# Secreted proteins in the culture medium of Vibrio parahaemolyticus RIMD 2210633 Δhcp1 with an active T6SS2 (rows 1–403 of 1211)

Vibrio parahaemolyticus is a marine bacterium with two type VI secretion systems (T6SS), contractile machines that fire a tube of Hcp proteins tipped with a VgrG spike and toxic effectors into neighbouring cells. In this strain, T6SS1 was inactivated by deleting hcp1, and T6SS2 was switched on by expressing the regulator TfoX from an arabinose-inducible plasmid. The bacteria were grown in LB with kanamycin and arabinose for 5 hours at 30°C. Proteins were then precipitated from the filtered culture medium.

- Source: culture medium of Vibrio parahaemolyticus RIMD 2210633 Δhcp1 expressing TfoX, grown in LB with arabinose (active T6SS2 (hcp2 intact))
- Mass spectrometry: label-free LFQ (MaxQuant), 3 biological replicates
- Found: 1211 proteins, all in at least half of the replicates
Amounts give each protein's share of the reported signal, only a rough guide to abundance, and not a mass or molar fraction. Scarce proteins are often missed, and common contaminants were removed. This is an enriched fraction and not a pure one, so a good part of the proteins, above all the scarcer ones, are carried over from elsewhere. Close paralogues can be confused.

1. VP0619 Putative chitinase  13%
2. VPA0092 Spindolin-related protein  6.1%
3. VPA1027 Hemolysin D  5.7%
4. flaB Polar flagellin B/D  3.5%
5. gbpA GlcNAc-binding protein A  2.6%
6. VP0323 Immunogenic protein  2.5%
7. VPA1401 Maltodextrin-binding protein  2%
8. VP0048 Peptide ABC transporter, periplasmic peptide-binding protein  2%
9. VP0999 Amino acid ABC transporter, periplasmic amino acid-binding protein  1.9%
10. VPA0055 Chitinase  1.7%
11. VP2338 Chitinase  1.7%
12. VPA1149 Peripla_BP_6 domain-containing protein  1.4%
13. ompU Outer membrane protein U  1.3%
14. flaC Polar flagellin C  1.1%
15. pckA Phosphoenolpyruvate carboxykinase (ATP)  1%
16. flaA Polar flagellin A  0.99%
17. VPA0832 Chitodextrinase  0.95%
18. VPA1428 Azurin  0.94%
19. VP0580 Alkyl hydroperoxide reductase C  0.93%
20. VP0778 Flagellar hook protein FlgE  0.78%
21. mdh Malate dehydrogenase  0.76%
22. acsA Acetyl-coenzyme A synthetase  0.74%
23. VP0910 C4-dicarboxylate-binding periplasmic protein  0.71%
24. tufA Elongation factor Tu  0.67%
25. VP2080 ABC transporter substrate-binding protein  0.64%
26. VP2491 Iron(III) ABC transporter, periplasmic iron-compound-binding protein  0.61%
27. VP2599 Fructose-bisphosphate aldolase  0.6%
28. VP1349 4-hydroxyphenylpyruvate dioxygenase  0.59%
29. VP1011 Isocitrate dehydrogenase  0.59%
30. VPA0166 Putative outer membrane protein  0.58%
31. VP0771 Anti-sigma-28 factor  0.54%
32. VP1501 PBP_domain domain-containing protein  0.53%
33. VP1728 ABC superfamily (Glycine/betaine/proline transport protein)  0.51%
34. dnaK Chaperone protein DnaK  0.51%
35. VP2495 Aconitate hydratase B  0.51%
36. VP2638 Deacetylase DA1  0.49%
37. VP0712 Lipoprotein  0.49%
38. VPA0288 Leukocidin domain-containing protein  0.49%
39. VPA1673 L-arabinose-binding periplasmic protein  0.46%
40. lpd Dihydrolipoyl dehydrogenase  0.44%
41. groEL1 Chaperonin GroEL 1  0.42%
42. VP2479 Peptide ABC transporter, periplasmic peptide-binding protein  0.39%
43. tig Trigger factor  0.39%
44. VP0785 Flagellar hook-associated protein 1  0.38%
45. VPA1186 Outer membrane protein OmpA  0.35%
46. VP0797 Cysteine synthase  0.35%
47. VP1651 Putative tricarboxylic transport TctC  0.34%
48. VP2794 DUF1338 domain-containing protein  0.33%
49. VP0510 Thiol:disulfide interchange protein  0.33%
50. VPA0850 UPF0312 protein VPA0850  0.31%
51. VP1103 Alanine dehydrogenase  0.3%
52. tsf Elongation factor Ts  0.29%
53. VP2519 Pyruvate dehydrogenase E1 component  0.28%
54. rplA Large ribosomal subunit protein uL1  0.28%
55. fliDP Polar flagellar hook-associated protein 2  0.28%
56. VPA0657 Iron(III) ABC transporter, periplasmic iron-compound-binding protein  0.27%
57. rplI Large ribosomal subunit protein bL9  0.27%
58. VP1207 UDP-sugar hydrolase  0.27%
59. VPA1077 DUF5666 domain-containing protein  0.26%
60. VP0760 Putative chitoporin  0.25%
61. lamB Maltoporin  0.24%
62. VP0586 Peptidase S1 domain-containing protein  0.24%
63. VP2395 Cellulase domain-containing protein  0.24%
64. VP1252 Agglutination protein  0.24%
65. VP0996 Putative 54 kDa polar flagellar sheath protein A  0.24%
66. VP2118 Superoxide dismutase  0.23%
67. fusA2 Elongation factor G 2  0.23%
68. argD Acetylornithine aminotransferase  0.23%
69. VP0764 Outer membrane protein OmpA  0.23%
70. VP2244 Polar flagellar hook-length control protein FliK  0.22%
71. VP0793 PTS system, glucose-specific IIA component  0.22%
72. asd Aspartate-semialdehyde dehydrogenase  0.21%
73. VP0786 Hook-associated protein type 3 FlgL  0.21%
74. adk Adenylate kinase  0.2%
75. VP1238 Lipoprotein  0.2%
76. eno Enolase  0.2%
77. VPA0652 Copper chaperone PCu(A)C  0.19%
78. VP2381 Glycerophosphoryl diester phosphodiesterase  0.19%
79. rpoA DNA-directed RNA polymerase subunit alpha  0.19%
80. VP1594 Uncharacterized protein  0.19%
81. VPA0552 Cold shock DNA-binding domain protein  0.19%
82. VP0777 Basal-body rod modification protein FlgD  0.18%
83. VPA0637 Arginine ABC transporter, periplasmic arginine-binding protein  0.18%
84. VP0960 Uridine phosphorylase  0.18%
85. rplB Large ribosomal subunit protein uL2  0.18%
86. rpoC DNA-directed RNA polymerase subunit beta'  0.18%
87. VP2863 Aspartate ammonia-lyase  0.17%
88. VP0070 Oligopeptidase A  0.17%
89. pnp Polyribonucleotide nucleotidyltransferase  0.17%
90. tal Transaldolase  0.17%
91. tdh2 Thermostable direct hemolysin 2  0.17%
92. tkt1 Transketolase 1  0.16%
93. atpA ATP synthase subunit alpha  0.16%
94. VP1642 Putative trypsin  0.16%
95. VPA1638 Alpha-dextrin endo-1,6-alpha-glucosidase  0.16%
96. frr Ribosome-recycling factor  0.16%
97. VPA0096 Outer membrane protein OmpW  0.16%
98. rpoB DNA-directed RNA polymerase subunit beta  0.16%
99. VP3054 Thiol:disulfide interchange protein  0.16%
100. VP2030 30S ribosomal protein S1  0.15%
101. VPA0372 Phosphoenolpyruvate synthase  0.15%
102. VP2162 Uncharacterized protein  0.15%
103. VP0121 Glutamine synthetase  0.15%
104. VP1243 Outer membrane protein beta-barrel domain-containing protein  0.15%
105. rplL Large ribosomal subunit protein bL12  0.15%
106. ompK Outer membrane protein OmpK  0.14%
107. VP1525 Putrescine-binding periplasmic protein  0.14%
108. pgi Glucose-6-phosphate isomerase  0.14%
109. VP1655 Immunogenic protein  0.14%
110. VP1703 Aldehyde dehydrogenase  0.14%
111. VP2799 Extracellular nuclease-related protein  0.14%
112. VP2911 DNA-binding protein HU-2  0.13%
113. VPA1177 Putative chitinase A  0.13%
114. rplC Large ribosomal subunit protein uL3  0.13%
115. atpD ATP synthase subunit beta  0.13%
116. sucC Succinate--CoA ligase [ADP-forming] subunit beta  0.13%
117. VP0285 Peptidyl-prolyl cis-trans isomerase  0.13%
118. araB Ribulokinase  0.13%
119. pgk Phosphoglycerate kinase  0.13%
120. VP1604 Aminopeptidase N  0.13%
121. VPA0820 Amino acid ABC transporter, periplasmic amino acid-binding protein  0.13%
122. VP0008 Amino acid ABC transporter, periplasmic amino acid-binding portion  0.12%
123. grpE Protein GrpE  0.11%
124. gpmI 2,3-bisphosphoglycerate-independent phosphoglycerate mutase  0.11%
125. VP1326 TSPc domain-containing protein  0.11%
126. ppa Inorganic pyrophosphatase  0.11%
127. sucD Succinate--CoA ligase  0.11%
128. kbl 2-amino-3-ketobutyrate coenzyme A ligase  0.11%
129. rpsF Small ribosomal subunit protein bS6  0.11%
130. secB Protein-export protein SecB  0.11%
131. VP1251 Thioredoxin reductase  0.11%
132. VPA1584 UPF0319 protein VPA1584  0.11%
133. VP0290 2,3-cyclic-nucleotide 2-phosphodiesterase/3-nucleotidase  0.11%
134. argF Ornithine carbamoyltransferase  0.11%
135. VP2860 Superoxide dismutase  0.11%
136. pepB Peptidase B  0.11%
137. VP0584 Isocitrase  0.11%
138. VP1900 Aminotransferase  0.1%
139. gcvH Glycine cleavage system H protein  0.1%
140. ilvC Ketol-acid reductoisomerase (NADP(+))  0.1%
141. araA L-arabinose isomerase  0.1%
142. VP1602 Glutamate dehydrogenase  0.1%
143. VP0848 Dihydrolipoyllysine-residue succinyltransferase component of 2-oxoglutarate dehydrogenase complex  0.1%
144. VP1233 Glutaredoxin 1  0.099%
145. hutU Urocanate hydratase  0.095%
146. prt Microbial collagenase  0.094%
147. VP1620 Amino acid ABC transporter, periplasmic amino acid-binding protein  0.093%
148. VP0068 Glutathione reductase  0.091%
149. flaG Protein FlaG  0.09%
150. VPA0188 Immunogenic protein  0.09%
151. VPA0248 Putative outer membrane protein OmpA  0.09%
152. argG Argininosuccinate synthase  0.088%
153. VPA1513 ScrA (Aminotransferase)  0.088%
154. grcA Autonomous glycyl radical cofactor  0.087%
155. VP1454 OMP_b-brl domain-containing protein  0.087%
156. nagB Glucosamine-6-phosphate deaminase  0.086%
157. VP2918 Uncharacterized protein  0.086%
158. msrB Multifunctional fusion protein  0.086%
159. VP3001 Thioredoxin  0.085%
160. VP2355 Peptidyl-prolyl cis-trans isomerase  0.084%
161. VPA0668 RTX toxin  0.084%
162. VPA0423 Hemin ABC transporter, periplasmic hemin-binding protein HutB  0.083%
163. fabV1 Enoyl-[acyl-carrier-protein] reductase [NADH] 1  0.083%
164. rbfA Ribosome-binding factor A  0.082%
165. VP2783 Peptidyl-prolyl cis-trans isomerase  0.082%
166. VP0304 Protein YtfJ  0.082%
167. VP1351 Fumarylacetoacetate hydrolase family protein  0.082%
168. VP0842 Citrate synthase  0.082%
169. VP0556 Putative sigma-54 modulation protein  0.082%
170. VPA0714 Microbial collagenase  0.081%
171. VP0994 Formate C-acetyltransferase  0.08%
172. VP3021 Aminopeptidase P  0.078%
173. VP2698 Putative V10 pilin  0.078%
174. rplY Large ribosomal subunit protein bL25  0.078%
175. serS Serine--tRNA ligase  0.077%
176. VP0482 Glutamate synthase, large subunit  0.077%
177. VPA0535 Putative phosphomannomutase  0.077%
178. VP1633 Putative RTX toxin  0.076%
179. VP1911 Extracellular solute-binding protein, family 7  0.076%
180. VPA0566 Alcohol dehydrogenase  0.076%
181. tpiA Triosephosphate isomerase  0.075%
182. VP0671 Aminoacyl-histidine dipeptidase  0.075%
183. surA Chaperone SurA  0.074%
184. VPA1111 Putative glycine betaine-binding ABC transporter  0.074%
185. VPA0576 Phe-4-monooxygenase  0.073%
186. deoC Deoxyribose-phosphate aldolase  0.073%
187. tnaA Tryptophanase  0.073%
188. gcvP Glycine dehydrogenase (decarboxylating)  0.073%
189. VPA0318 Putative outer membrane protein OmpV  0.071%
190. clpP ATP-dependent Clp protease proteolytic subunit  0.07%
191. valS Valine--tRNA ligase  0.07%
192. tdh1 Thermostable direct hemolysin 1  0.07%
193. VP2796 Putative arginine/ornithine succinyltransferase  0.069%
194. gltX Glutamate--tRNA ligase  0.069%
195. VP0356 Pyruvate kinase  0.069%
196. fusA1 Elongation factor G 1  0.068%
197. ileS Isoleucine--tRNA ligase  0.066%
198. pepA Probable cytosol aminopeptidase  0.066%
199. VPA0999 Alpha-amylase  0.065%
200. VPA1376 Peptidase M60 domain-containing protein  0.063%
201. rplS Large ribosomal subunit protein bL19  0.062%
202. VPA0219 Uncharacterized protein  0.062%
203. VP0433 Periplasmic serine endoprotease DegP-like  0.06%
204. VP2518 Acetyltransferase component of pyruvate dehydrogenase complex  0.06%
205. VPA1096 DUF4136 domain-containing protein  0.058%
206. VP0839 Phosphoglucomutase  0.058%
207. VP2767 Putative malate oxidoreductase  0.058%
208. VP1526 Putrescine-binding periplasmic protein  0.058%
209. leuS Leucine--tRNA ligase  0.057%
210. arcA Arginine deiminase  0.057%
211. VP0120 DUF4124 domain-containing protein  0.056%
212. VP1708 6-phosphogluconate dehydrogenase, decarboxylating  0.056%
213. VP1241 DNA transformation protein TfoX  0.056%
214. glyA2 Serine hydroxymethyltransferase 2  0.056%
215. VPA0805 Glycine cleavage system T protein  0.055%
216. VPA1001 Broad specificity amino-acid racemase  0.055%
217. VPA0859 Putative lipase  0.055%
218. ribH 6,7-dimethyl-8-ribityllumazine synthase  0.055%
219. crl Sigma factor-binding protein Crl  0.054%
220. VP0962 Card1 endonuclease domain-containing protein  0.054%
221. acpP Acyl carrier protein  0.054%
222. VPA0810 OMP_b-brl domain-containing protein  0.054%
223. groES1 Co-chaperonin GroES 1  0.054%
224. VPA0942 Endo/exonuclease/phosphatase domain-containing protein  0.054%
225. fabA 3-hydroxydecanoyl-[acyl-carrier-protein] dehydratase  0.053%
226. VPA0669 Flagellar basal-body/hook protein C-terminal domain-containing protein  0.053%
227. rpiA Ribose-5-phosphate isomerase A  0.053%
228. VPA1627 Copper chaperone PCu(A)C  0.053%
229. VPA1122 Putative aldehyde dehydrogenase  0.053%
230. hutH Histidine ammonia-lyase  0.052%
231. VP1350 Putative oxidoreductase  0.052%
232. VPA0138 Putative TldD protein  0.052%
233. VP0425 Outer membrane protein TolC  0.052%
234. guaB Inosine-5-monophosphate dehydrogenase  0.052%
235. bipA 50S ribosomal subunit assembly factor BipA  0.051%
236. tolB Tol-Pal system protein TolB  0.051%
237. VP2309 Chaperone protein skp  0.051%
238. greA Transcription elongation factor GreA  0.05%
239. VP1332 Probable binding protein component of ABC transporter  0.05%
240. VP1935 Ribonucleoside-diphosphate reductase  0.05%
241. VP2714 Aminotransferase, class V  0.05%
242. VPA0139 Putative PmbA-related protein  0.049%
243. nusA Transcription termination/antitermination protein NusA  0.048%
244. VP2157 Glyceraldehyde-3-phosphate dehydrogenase  0.048%
245. luxS S-ribosylhomocysteine lyase  0.048%
246. dapA 4-hydroxy-tetrahydrodipicolinate synthase  0.047%
247. rplU Large ribosomal subunit protein bL21  0.047%
248. VP0444 Stringent starvation protein A  0.047%
249. VP1133 DNA-binding protein  0.046%
250. deoB Phosphopentomutase  0.046%
251. VP0626 Lipase_3 domain-containing protein  0.046%
252. VPA1298 Putative glutathione S-transferase  0.045%
253. VP1873 Fumarate hydratase class I  0.045%
254. lysS Lysine--tRNA ligase  0.045%
255. VP0775 Flagellar basal body rod protein FlgB  0.045%
256. fumC Fumarate hydratase class II  0.044%
257. glyA1 Serine hydroxymethyltransferase 1  0.043%
258. VPA0347 Uncharacterized protein  0.043%
259. astD N-succinylglutamate 5-semialdehyde dehydrogenase  0.043%
260. pal Peptidoglycan-associated protein  0.043%
261. VPA0931 Molybdenum ABC transporter, periplasmic molybdenum-binding protein  0.043%
262. VP3041 LysM domain-containing protein  0.043%
263. VP2212 Long-chain fatty acid transport protein  0.042%
264. VP2661 Phospholipid-binding protein MlaC  0.041%
265. VP0042 Cytochrome c5  0.041%
266. purA Adenylosuccinate synthetase  0.04%
267. VP0229 dTDP-4-dehydrorhamnose 3,5-epimerase  0.04%
268. VP3011 Glutathione hydrolase proenzyme  0.04%
269. pyrB Aspartate carbamoyltransferase catalytic subunit  0.04%
270. VP0795 Phosphocarrier protein HPr  0.04%
271. VP0110 Cytochrome c4  0.04%
272. VP1149 Peptidyl-prolyl cis-trans isomerase  0.039%
273. rpsG Small ribosomal subunit protein uS7  0.039%
274. cysS Cysteine--tRNA ligase  0.039%
275. accA Acetyl-coenzyme A carboxylase carboxyl transferase subunit alpha  0.038%
276. VP2656 Translation initiation inhibitor  0.038%
277. VP0802 Putative exported protein  0.037%
278. pyrH Uridylate kinase  0.037%
279. ettA Energy-dependent translational throttle protein EttA  0.037%
280. rpsM Small ribosomal subunit protein uS13  0.037%
281. purL Phosphoribosylformylglycinamidine synthase  0.037%
282. VP2554 Lipoprotein NlpD  0.036%
283. rplM Large ribosomal subunit protein uL13  0.036%
284. hisS Histidine--tRNA ligase  0.036%
285. VP0583 Malate synthase  0.035%
286. glnS Glutamine--tRNA ligase  0.035%
287. VP1203 Heat shock protein HslJ  0.035%
288. VP0168 TonB-dependent receptor  0.034%
289. VP0176 Putative alpha helix protein  0.034%
290. gmhA Phosphoheptose isomerase  0.034%
291. VPA0112 Putative peptidase  0.034%
292. VP2820 N-acetylmuramoyl-L-alanine amidase  0.034%
293. astE Succinylglutamate desuccinylase  0.034%
294. VP0104 Delta-aminolevulinic acid dehydratase  0.034%
295. argS Arginine--tRNA ligase  0.034%
296. VP1987 Isochorismatase domain-containing protein  0.034%
297. VPA0468 Prolyl endopeptidase  0.034%
298. VP2225 Chemotaxis protein CheW  0.033%
299. VPA0102 Putative isomerase  0.033%
300. dapB 4-hydroxy-tetrahydrodipicolinate reductase  0.033%
301. VPA1526 Cytochrome b562 family protein  0.033%
302. fbp Fructose-1,6-bisphosphatase class 1  0.033%
303. carB Carbamoyl phosphate synthase large chain  0.033%
304. VP2793 Cyclic AMP receptor protein  0.033%
305. fur Ferric uptake regulation protein  0.032%
306. ndk Nucleoside diphosphate kinase  0.032%
307. VPA1026 Phage_base_V domain-containing protein  0.032%
308. VP0363 Glycerol dehydrogenase GldH  0.032%
309. VP1517 Putative Rhs-family protein  0.032%
310. VP0659 Uncharacterized protein  0.032%
311. rplK Large ribosomal subunit protein uL11  0.032%
312. csrA Translational regulator CsrA  0.032%
313. VPA1084 Autoinducer 2-binding periplasmic protein LuxP  0.031%
314. VP0835 Flavodoxin  0.031%
315. ppc Phosphoenolpyruvate carboxylase  0.031%
316. ackA1 Acetate kinase 1  0.031%
317. tdh L-threonine 3-dehydrogenase  0.031%
318. efp Elongation factor P  0.03%
319. VP2091 Oligopeptide ABC transporter, periplasmic oligopeptide-binding protein  0.03%
320. rplX Large ribosomal subunit protein uL24  0.03%
321. glmS Glutamine--fructose-6-phosphate aminotransferase [isomerizing]  0.03%
322. VP2379 DNA damage-inducible gene in SOS regulon, dependent on cyclic AMP and H-NS  0.03%
323. argB Acetylglutamate kinase  0.03%
324. VPA0866 Putative oxidoreductase iron/ascorbate family  0.03%
325. maeA NAD-dependent malic enzyme  0.03%
326. VPA1496 Prolyl endopeptidase  0.03%
327. guaA GMP synthase [glutamine-hydrolyzing]  0.03%
328. VP1606 Tail-specific protease  0.029%
329. pyrC Dihydroorotase  0.029%
330. ftsH ATP-dependent zinc metalloprotease FtsH  0.029%
331. VPA0780 N-acylglucosamine 2-epimerase  0.029%
332. VP0922 Helix-hairpin-helix DNA-binding motif class 1 domain-containing protein  0.029%
333. rplD Large ribosomal subunit protein uL4  0.029%
334. VP1165 Pyrophosphate phospho-hydrolase  0.029%
335. VP2025 SBP_bac_5 domain-containing protein  0.029%
336. VPA0919 Transcriptional regulator  0.029%
337. tkt2 Transketolase 2  0.029%
338. VP1347 Oligopeptide ABC transporter, periplasmic oligopeptide-binding protein  0.029%
339. VP0805 Protein QmcA  0.029%
340. VPA1675 Sugar isomerase SgaE, AraD/FucA family  0.029%
341. VP0967 Penicillin-binding protein activator LpoB  0.029%
342. VP0794 Phosphoenolpyruvate-protein phosphotransferase  0.029%
343. rpsJ Small ribosomal subunit protein uS10  0.029%
344. VP0964 Hit family protein  0.028%
345. VPA1739 Oligopeptide ABC transporter, periplasmic oligopeptide-binding protein  0.028%
346. VPA1271 Thiol:disulfide interchange protein  0.028%
347. rluD Ribosomal large subunit pseudouridine synthase D  0.028%
348. VP2920 Regulator of sigma D  0.028%
349. VPA0226 Thermolabile hemolysin  0.028%
350. glmM Phosphoglucosamine mutase  0.028%
351. rpsI Small ribosomal subunit protein uS9  0.028%
352. cpoB Cell division coordinator CpoB  0.028%
353. VPA0242 OMP_b-brl domain-containing protein  0.028%
354. purC Phosphoribosylaminoimidazole-succinocarboxamide synthase  0.028%
355. VP0728 Alpha helical protein  0.028%
356. hemC Porphobilinogen deaminase  0.028%
357. VP1253 NifS-related protein  0.027%
358. VPA0246 Peptidase_M14 domain-containing protein  0.027%
359. VP0773 Chemotaxis CheV  0.027%
360. VP0364 Putative dihydroxyacetone kinase  0.027%
361. panC Pantothenate synthetase  0.027%
362. VP2194 3-oxoacyl-[acyl-carrier-protein] synthase I  0.027%
363. lpp Major outer membrane lipoprotein Lpp  0.027%
364. VP0761 UPF0319 protein VP0761  0.027%
365. pfkA ATP-dependent 6-phosphofructokinase  0.026%
366. dksA RNA polymerase-binding transcription factor DksA  0.026%
367. VPA0882 Heme transport protein HutA  0.026%
368. napA Periplasmic nitrate reductase  0.026%
369. VP0593 Inositol-1-monophosphatase  0.026%
370. gpt Xanthine-guanine phosphoribosyltransferase  0.026%
371. VP2121 Aldehyde-alcohol dehydrogenase  0.026%
372. VP1770 Pyrophosphate phospho-hydrolase  0.026%
373. VP1948 Elongation factor P-like protein  0.026%
374. VP0081 Putative hyperosmotically inducible periplasmic protein  0.026%
375. pheT Phenylalanine--tRNA ligase beta subunit  0.025%
376. VP0597 Iron-sulfur cluster assembly scaffold protein IscU  0.025%
377. VP1898 Uncharacterized protein  0.025%
378. hldD ADP-L-glycero-D-manno-heptose-6-epimerase  0.025%
379. VP1002 Peptidase M60 domain-containing protein  0.024%
380. VP2671 Putative sigma-54 modulation protein  0.024%
381. ribB 3,4-dihydroxy-2-butanone 4-phosphate synthase  0.024%
382. lysA Diaminopimelate decarboxylase  0.024%
383. bamC Outer membrane protein assembly factor BamC  0.024%
384. rpsD Small ribosomal subunit protein uS4  0.024%
385. VPA1445 Putative secreted calcium-binding protein  0.024%
386. VP0990 UPF0304 protein VP0990  0.024%
387. pdxJ Pyridoxine 5'-phosphate synthase  0.024%
388. VPA0196 DUF3541 domain-containing protein  0.024%
389. VP2055 Malonyl CoA-acyl carrier protein transacylase  0.024%
390. htpG Chaperone protein HtpG  0.023%
391. atpG ATP synthase gamma chain  0.023%
392. rplJ Large ribosomal subunit protein uL10  0.023%
393. VP2339 Chemotaxis protein  0.023%
394. map Methionine aminopeptidase  0.023%
395. deoD2 Purine nucleoside phosphorylase DeoD-type 2  0.023%
396. VP0711 Trehalose-6-phosphate hydrolase  0.022%
397. lpoA Penicillin-binding protein activator LpoA  0.022%
398. VPA1293 Glutathione-dependent peroxiredoxin  0.022%
399. VPA0577 Putative pterin-4-alpha-carbinolamine dehydratase  0.022%
400. VP1972 YCII domain-containing protein  0.022%
401. VPA1120 Putative enoyl-CoA hydratase/isomerase  0.022%
402. VP2995 NAD(P)H-flavin reductase  0.022%
403. VPA0167 Putative protease  0.022%

Chitin-active proteins are prominent, including several chitinases, a chitodextrinase and the GlcNAc-binding protein GbpA. Polar flagellins and many periplasmic substrate-binding proteins are also abundant. Cytoplasmic proteins such as elongation factor Tu, DnaK and GroEL are also present, probably from cell lysis or membrane vesicles, so not every protein in the medium was actively secreted. Values are each protein's share of the total protein signal in the sample, not absolute amounts.